## Rattus norvegicus Ubcl1 – Ubiquitin C like 1

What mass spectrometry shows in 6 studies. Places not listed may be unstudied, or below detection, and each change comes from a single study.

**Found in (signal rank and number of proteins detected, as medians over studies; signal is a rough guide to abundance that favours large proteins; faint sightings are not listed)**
- lung | #20 of 5100 (1 study)
- submandibular gland | #41 of 4700 (1 study)
- bone marrow mesenchymal stromal cells | #66 of 7300 (1 study)
- skeletal muscle | #65 of 3400 (1 study)
- blood | #49 of 1400 (1 study)
- cerebellar white matter | #450 of 4900 (1 study)
- cerebellum molecular layer | #600 of 5100 (1 study)
- atrial cardiomyocytes | #1200 of 4400 (1 study)